# Macaca mulatta VCL (Vinculin)

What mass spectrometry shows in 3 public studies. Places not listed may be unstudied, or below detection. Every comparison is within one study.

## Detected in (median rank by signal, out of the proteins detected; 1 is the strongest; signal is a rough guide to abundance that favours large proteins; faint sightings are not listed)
• aortic arch — #42 of 4800 (1 study)
• ileocecum — #46 of 5300 (1 study)
• carotid artery — #43 of 4500 (1 study)
• femoral artery — #43 of 3500 (1 study)
• cecum — #72 of 6500 (1 study)
• uterus — #67 of 4800 (1 study)
• fallopian tube — #81 of 6400 (1 study)
• femoral vein — #60 of 3300 (1 study)
• lung — #110 of 6200 (1 study)
• duodenum — #120 of 5900 (1 study)
• stomach — #140 of 6600 (1 study)
• thyroid gland — #160 of 5000 (1 study)
• spleen — #200 of 6400 (1 study)
• ovary — #170 of 4400 (1 study)
• adrenal gland — #230 of 7100 (1 study)
• facial skin — #200 of 3400 (1 study)
• heart — #200 of 3300 (1 study)
• skin of back — #300 of 5300 (1 study)
• pituitary gland — #440 of 7200 (1 study)
• kidney — #450 of 5900 (1 study)
• thymus — #610 of 6800 (1 study)
• pancreas — #670 of 5300 (1 study)
• liver — #670 of 4900 (1 study)
• seminal plasma — #400 of 1600 (1 study)
• skeletal muscle — #460 of 2000 (1 study)
• hypothalamus — #1100 of 6100 (1 study)
• frontal pole — #1300 of 6000 (1 study)
• supramarginal gyrus — #1400 of 6200 (1 study)
• superior temporal gyrus — #1500 of 6000 (1 study)
• hippocampus — #1500 of 5800 (1 study)

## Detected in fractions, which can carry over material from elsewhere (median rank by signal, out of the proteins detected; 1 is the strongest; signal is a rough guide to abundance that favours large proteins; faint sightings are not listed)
• amniotic fluid, depleted of abundant proteins — #130 of 1300 (1 study)

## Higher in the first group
• ovary of female rhesus macaques; elderly (23-27 years) vs juvenile (3 years): 2× (n=4)